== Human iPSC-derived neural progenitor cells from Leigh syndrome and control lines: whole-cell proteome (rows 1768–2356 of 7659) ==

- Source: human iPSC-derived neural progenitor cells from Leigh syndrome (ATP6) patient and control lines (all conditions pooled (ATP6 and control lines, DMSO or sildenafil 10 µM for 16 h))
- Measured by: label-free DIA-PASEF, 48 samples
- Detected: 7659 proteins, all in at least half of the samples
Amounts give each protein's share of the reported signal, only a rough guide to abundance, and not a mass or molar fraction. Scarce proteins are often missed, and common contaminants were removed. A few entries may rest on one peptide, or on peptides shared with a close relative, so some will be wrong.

Rank	Symbol	Share (ppm)
1768	DNM2	110
1769	BRD7	110
1770	RSF1	110
1771	CSK	110
1772	COPS6	110
1773	SRSF11	110
1774	TIPRL	110
1775	MCRIP1	110
1776	RDH13	110
1777	DHX36	110
1778	GTF3C5	110
1779	LSM14B	110
1780	GDAP1L1	110
1781	NUP107	110
1782	SUPT6H	110
1783	GTF2F2	110
1784	DDX47	110
1785	CHMP4B	110
1786	ALG5	110
1787	CYC1	110
1788	IPO9	110
1789	EXOC4	110
1790	BPHL	110
1791	HSPA13	110
1792	SPATA5	110
1793	PREPL	110
1794	YTHDF3	110
1795	GOLGB1	110
1796	ARID2	110
1797	RAB23	110
1798	CPSF2	110
1799	MDC1	110
1800	BET1	110
1801	PRPS1	110
1802	RAB35	110
1803	PAXX	110
1804	TMEM70	110
1805	LARP7	110
1806	PRPF38B	110
1807	PIN1	110
1808	PPP2R5D	110
1809	CISD1	110
1810	NUP153	110
1811	RFC1	110
1812	CDC16	110
1813	MRPL40	110
1814	ATL1	110
1815	USP9X	110
1816	PGM3	110
1817	CENPF	110
1818	TRIM71	110
1819	WDHD1	110
1820	UBQLN4	110
1821	ISOC2	110
1822	SLC35A4	110
1823	ARHGAP35	110
1824	ZCCHC8	110
1825	ZMYM4	110
1826	FLOT2	110
1827	GABARAPL2	110
1828	TBL3	110
1829	MOB4	110
1830	DPY19L1	110
1831	CSTF1	110
1832	DCTN3	110
1833	KIF21A	110
1834	ENOPH1	110
1835	CORO1A	110
1836	DCTN4	110
1837	MRPS16	110
1838	AKAP8	110
1839	CCDC137	110
1840	PBDC1	110
1841	LUC7L3	110
1842	DNTTIP2	110
1843	IDH3A	110
1844	DCPS	110
1845	MRPL21	110
1846	RBM42	110
1847	MGST1	110
1848	SACM1L	110
1849	LRWD1	100
1850	MTRES1	100
1851	CFAP20	100
1852	SCAF4	100
1853	SPAG7	100
1854	STT3A	100
1855	SLC44A2	100
1856	MRPL23	100
1857	MEAK7	100
1858	HSDL1	100
1859	ALG2	100
1860	GPS1	100
1861	EIF2B1	100
1862	COA6	100
1863	SRPRA	100
1864	ANKFY1	100
1865	FMR1	100
1866	NACC1	100
1867	GFM1	100
1868	FN3K	100
1869	LIG1	100
1870	ATP1B1	100
1871	MAP2K1	100
1872	POLR2F	100
1873	DIS3	100
1874	AMPH	100
1875	FKBP1A	100
1876	PUM3	100
1877	MRPL48	100
1878	EIF4A2	100
1879	SUGP1	100
1880	DDX41	100
1881	GPC1	100
1882	ZNF768	100
1883	LASP1	100
1884	IPO7	100
1885	ILK	100
1886	GEMIN5	100
1887	NIF3L1	100
1888	UFC1	100
1889	PGM1	100
1890	ROMO1	100
1891	KMT2D	100
1892	JAM3	100
1893	SLC27A4	100
1894	INTS9	100
1895	MRPL17	100
1896	MRPS35	100
1897	OGT	100
1898	MRPL28	100
1899	BAZ2A	100
1900	SOAT1	100
1901	CMBL	100
1902	STX7	100
1903	ATP6V1D	100
1904	NUP37	100
1905	FTL	100
1906	CHMP2A	100
1907	RASSF2	100
1908	GABARAP	100
1909	BRD2	100
1910	LUC7L	100
1911	UTP4	100
1912	SNX1	100
1913	RBM12B	100
1914	MFGE8	100
1915	CFDP1	100
1916	EED	100
1917	ARPC1A	100
1918	CLPP	100
1919	ZNF473	100
1920	OSTC	100
1921	UBA6	100
1922	CDC34	100
1923	CALD1	100
1924	DNAJC19	100
1925	POLR1A	100
1926	CIP2A	100
1927	LIN7C	100
1928	USP47	100
1929	ALDH3A2	100
1930	UTP14A	100
1931	THOC7	100
1932	TIMM8B	100
1933	BAG5	100
1934	ASMTL	100
1935	REEP5	100
1936	MTPAP	100
1937	KYAT3	100
1938	KIF4A	100
1939	MAGT1	100
1940	MEST	100
1941	CRNKL1	100
1942	RHOT2	100
1943	NSUN5	100
1944	TSPAN6	100
1945	ROCK2	99
1946	SPC24	99
1947	FKBP5	99
1948	POLD1	99
1949	PDCL3	99
1950	CHID1	99
1951	PTCD3	99
1952	NDUFC2	99
1953	SALL1	99
1954	AAGAB	99
1955	GTF3C1	99
1956	TPPP3	99
1957	NUP133	98
1958	PMF1	98
1959	PRIM1	98
1960	TFCP2	98
1961	GCAT	98
1962	YKT6	98
1963	ELP1	98
1964	ZW10	98
1965	EMC3	98
1966	TTLL12	98
1967	CLASP1	98
1968	NANS	98
1969	SEPTIN6	98
1970	PWP2	98
1971	NDRG3	98
1972	SYMPK	98
1973	PPME1	98
1974	SNCG	97
1975	CNOT1	97
1976	NAA10	97
1977	CHMP6	97
1978	MRPS31	97
1979	KIFBP	97
1980	LSM1	97
1981	MACF1	97
1982	TMED4	97
1983	POLE3	97
1984	PC	97
1985	SORT1	97
1986	PRPF38A	97
1987	ARPC5L	97
1988	VAV2	97
1989	SFXN2	97
1990	WNK1	97
1991	TSNAX	97
1992	UVRAG	97
1993	FLT4	96
1994	GCSH	96
1995	KDM3B	96
1996	MDK	96
1997	ZNF346	96
1998	EMG1	96
1999	PPP2R1B	96
2000	CCS	96
2001	MRPS5	96
2002	AURKAIP1	96
2003	BOLA2	96
2004	FXR2	96
2005	LARS2	96
2006	ZNF24	96
2007	NUP210	96
2008	LDB1	95
2009	EIF2B4	95
2010	PFKL	95
2011	NKAP	95
2012	RNF2	95
2013	AASDHPPT	95
2014	BRD3	95
2015	FCF1	95
2016	NHLRC2	95
2017	TUBG1	95
2018	SRSF10	95
2019	EPB41L5	95
2020	CTNNA2	95
2021	SEH1L	95
2022	PPP1R12A	95
2023	DCTD	95
2024	BRD1	95
2025	CDK6	95
2026	ACADVL	95
2027	RBMX2	95
2028	TOLLIP	95
2029	NOC4L	95
2030	DPY19L3	94
2031	CHAF1A	94
2032	RIC8A	94
2033	ACYP1	94
2034	NT5C3A	94
2035	KPNA4	94
2036	KIF1B	94
2037	ZNF48	94
2038	MLLT11	94
2039	NOP16	94
2040	CCDC39	94
2041	FNTA	94
2042	SEPTIN3	94
2043	GSTA4	94
2044	LYPLA1	94
2045	UCHL5	94
2046	ANAPC7	94
2047	ORC3	94
2048	SH3GLB1	94
2049	UBR7	94
2050	FUNDC2	94
2051	GNL2	93
2052	RNF20	93
2053	RBM6	93
2054	RNPEP	93
2055	APEH	93
2056	MAP2K2	93
2057	SFN	93
2058	POLR2L	93
2059	ACAD9	93
2060	PAK1IP1	93
2061	WDR3	93
2062	EIF2AK2	93
2063	NDC80	92
2064	SUDS3	92
2065	COL4A2	92
2066	GABPA	92
2067	GTPBP1	92
2068	CPNE1	92
2069	GIGYF2	92
2070	PIMREG	92
2071	HEBP2	92
2072	GLB1	92
2073	PIR	92
2074	VPS4B	92
2075	EMC1	92
2076	HPF1	91
2077	IVNS1ABP	91
2078	POLR1C	91
2079	RBBP6	91
2080	ZMYM3	91
2081	SCPEP1	91
2082	STX8	91
2083	ASAH1	91
2084	NUSAP1	91
2085	SQLE	91
2086	FRG1	91
2087	ADI1	91
2088	PRKAR2A	91
2089	BRD8	91
2090	P3H1	91
2091	GSS	91
2092	CUL4B	91
2093	WDR75	91
2094	LYAR	90
2095	LAS1L	90
2096	KIF11	90
2097	CPSF3	90
2098	SPCS3	90
2099	UBXN7	90
2100	MINPP1	90
2101	ECPAS	90
2102	CRELD2	90
2103	EXOSC1	90
2104	XPNPEP1	90
2105	FLAD1	90
2106	TMEM123	89
2107	QRICH1	89
2108	PNO1	89
2109	TRMT112	89
2110	SCYL1	89
2111	ATAD3A	89
2112	TSC22D1	89
2113	MTFP1	89
2114	S100A13	89
2115	PCM1	89
2116	MRPL24	89
2117	UBFD1	89
2118	C12orf57	89
2119	MRPS30	89
2120	VPS72	89
2121	VPS45	89
2122	KIF1A	88
2123	BOC	88
2124	UBE2S	88
2125	CPT2	88
2126	DYNLT1	88
2127	EEF1A2	88
2128	NDUFA12	88
2129	MED18	88
2130	UBQLN1	88
2131	CAPN2	88
2132	RAP1A	88
2133	PDIA5	88
2134	SCAF8	88
2135	KRAS	88
2136	THOC6	88
2137	EHD1	88
2138	PPP2R5E	88
2139	FARP1	88
2140	ALDH16A1	88
2141	DDX52	88
2142	TMEM126A	88
2143	SP1	88
2144	NCAPH	88
2145	CUL5	88
2146	RUFY1	87
2147	HDAC1	87
2148	SELENOF	87
2149	UBL5	87
2150	RBM5	87
2151	LSM12	87
2152	FLOT1	87
2153	SAP30BP	87
2154	GAP43	87
2155	SLC12A2	87
2156	SERF2	87
2157	CLPB	87
2158	ITSN1	87
2159	EEF1E1	87
2160	GNA13	87
2161	HDHD5	87
2162	RNF214	87
2163	DDI2	87
2164	AURKB	87
2165	SCAF11	87
2166	ARID1B	87
2167	NUP58	87
2168	ATAD2	87
2169	KPNA6	87
2170	ZNF706	87
2171	NOSIP	87
2172	ACTR10	87
2173	LYPLA2	87
2174	DIDO1	87
2175	LCLAT1	87
2176	TUBB6	86
2177	COLGALT1	86
2178	TBC1D13	86
2179	SARS2	86
2180	IBA57	86
2181	INTS3	86
2182	MRPL35	86
2183	PPP4R2	86
2184	MRPS25	86
2185	RRBP1	86
2186	NT5DC2	86
2187	FADS1	86
2188	POLD3	86
2189	MAP1S	86
2190	PCLAF	86
2191	POLR2G	86
2192	PREB	86
2193	MECP2	86
2194	TMX3	86
2195	CCDC6	86
2196	RBM22	86
2197	PALLD	86
2198	AP2S1	86
2199	MAZ	86
2200	METTL3	86
2201	ZNF462	86
2202	YJU2	86
2203	SEC23B	86
2204	OSBP	86
2205	UBA3	85
2206	NTPCR	85
2207	SLC1A3	85
2208	GDAP1	85
2209	TRIP12	85
2210	DCTPP1	85
2211	CTSA	85
2212	XXYLT1	85
2213	PPAN	85
2214	CDK5	85
2215	MRPS15	85
2216	TKFC	85
2217	ZNF384	85
2218	PHIP	85
2219	TATDN1	85
2220	RHEB	85
2221	INTS7	85
2222	ZC3HC1	85
2223	ATL2	85
2224	EDC3	85
2225	XRCC4	85
2226	RIF1	85
2227	PITPNA	85
2228	PHC2	85
2229	SYNE2	85
2230	CDKN2AIP	85
2231	USF1	84
2232	TP53RK	84
2233	MRPS9	84
2234	MPI	84
2235	TPP1	84
2236	TWF2	84
2237	ARL8B	84
2238	PPIL4	84
2239	NRCAM	84
2240	CTPS2	84
2241	CSTF2T	84
2242	ING5	84
2243	MRPS26	84
2244	NIPBL	84
2245	DPH5	84
2246	PPP3R1	84
2247	VPS26A	84
2248	TWF1	84
2249	PFKP	84
2250	C1D	84
2251	NIT1	84
2252	BZW2	84
2253	LEMD2	84
2254	EMC7	84
2255	TFRC	84
2256	AFDN	84
2257	MAD1L1	83
2258	POLR2I	83
2259	UHRF1BP1	83
2260	ODR4	83
2261	NOVA2	83
2262	PUDP	83
2263	PPP6R3	83
2264	MORC2	83
2265	EARS2	83
2266	LGMN	83
2267	ZNF280C	83
2268	CHRAC1	83
2269	DIAPH1	83
2270	DHTKD1	83
2271	NBN	83
2272	RAB5A	83
2273	CDCA8	83
2274	PRTG	83
2275	VPS16	83
2276	NAT14	83
2277	ADGRL2	83
2278	MAPRE2	82
2279	CDC27	82
2280	NUF2	82
2281	KIF2C	82
2282	EFHD2	82
2283	RBM15B	82
2284	EIF2B3	82
2285	UBE2L3	82
2286	TPD52	82
2287	PPT2	82
2288	NDNF	82
2289	SYT2	82
2290	SEL1L	82
2291	ADPGK	82
2292	PPWD1	82
2293	ACO1	82
2294	PUM1	82
2295	RAD50	82
2296	TUBGCP2	82
2297	CMC2	82
2298	MED14	82
2299	NOC3L	82
2300	GTPBP10	82
2301	C9orf78	81
2302	ADD2	81
2303	CLPX	81
2304	YAP1	81
2305	MYCBP	81
2306	NAGK	81
2307	CHMP1A	81
2308	CD151	81
2309	RBBP9	81
2310	VPS4A	81
2311	TXNL4A	81
2312	SERPINB7	81
2313	TSG101	81
2314	TMX2	81
2315	BAZ1A	81
2316	CSNK1A1	81
2317	GPC2	81
2318	SMN1	81
2319	POGLUT1	81
2320	TIMM22	81
2321	ATP5PF	81
2322	INTS11	81
2323	ECHDC1	81
2324	PAPOLA	81
2325	FSTL1	80
2326	TTC1	80
2327	BPNT1	80
2328	DCTN5	80
2329	SRGAP3	80
2330	RPGRIP1L	80
2331	CYFIP2	80
2332	CDC123	80
2333	CROCC	80
2334	MTMR2	80
2335	CASK	80
2336	B3GLCT	80
2337	CHMP5	80
2338	ATP6V1H	80
2339	APP	80
2340	ADD3	80
2341	AAMP	80
2342	ERGIC3	80
2343	TMEM184C	80
2344	RPL36AL	80
2345	PGK2	80
2346	GPT2	80
2347	ACSL3	80
2348	ISY1	80
2349	UBA5	79
2350	PPP4R1	79
2351	ABCD3	79
2352	CAMSAP1	79
2353	MAP4K4	79
2354	NCBP2	79
2355	COPG1	79
2356	PDE12	79